Helicobacter pylori cadA (Cadmium, zinc and cobalt-transporting ATPase)

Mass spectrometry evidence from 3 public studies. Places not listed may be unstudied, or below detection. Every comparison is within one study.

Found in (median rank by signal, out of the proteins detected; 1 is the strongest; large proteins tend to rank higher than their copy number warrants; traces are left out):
- cultured cells	#360 of 1100 (3 studies, 310 to 700)

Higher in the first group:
- trypsin shaving vs no trypsin, 20 min, unfixed cells, in shaving supernatant of live Helicobacter pylori strain J99 cells: quantified only in trypsin 20 min (n=4)

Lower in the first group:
- luteolin (32 ug/ml, 24 h) vs DMSO, in Helicobacter pylori ATCC 43504 cultures: 2.2x (n=3)